fliG Flagellar motor switch protein FliG in Helicobacter pylori

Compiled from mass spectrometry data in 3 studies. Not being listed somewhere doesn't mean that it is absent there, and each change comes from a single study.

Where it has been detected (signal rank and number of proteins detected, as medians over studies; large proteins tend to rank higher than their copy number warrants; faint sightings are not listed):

cultured cells — rank 760 of 1100 (3 studies, 460 to 1200)

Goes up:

trypsin shaving vs no trypsin, 10 min, unfixed cells [shaving supernatant of live Helicobacter pylori strain J99 cells]: 11-fold (n=4)
trypsin shaving vs no trypsin, 20 min, unfixed cells [shaving supernatant of live Helicobacter pylori strain J99 cells]: 14-fold (n=4)
trypsin shaving vs no trypsin, 30 min, unfixed cells [shaving supernatant of live Helicobacter pylori strain J99 cells]: 14-fold (n=4)